== SCO3577, Ion-transporting ATPase, Streptomyces coelicolor ==

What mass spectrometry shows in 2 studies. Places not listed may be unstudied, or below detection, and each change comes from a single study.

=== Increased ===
• strain 2H1A vs wild type — Streptomyces coelicolor colonies grown on SFM agar — 1.6-fold (n=3)
• strain 2H1I vs wild type — Streptomyces coelicolor colonies grown on SFM agar — 2.6-fold (n=3)
• strain 8H1B vs wild type — Streptomyces coelicolor colonies grown on SFM agar — 1.7-fold (n=3)
• strain 9H1A vs wild type — Streptomyces coelicolor colonies grown on SFM agar — 1.8-fold (n=3)
• strain 9H1B vs wild type — Streptomyces coelicolor colonies grown on SFM agar — 2.1-fold (n=3)
• atrA overexpression vs empty vector, both in scbA deletion strain, 27 h — Streptomyces coelicolor A3(2) scbA deletion strains grown on solid 79NG medium — 4.2-fold (n=3)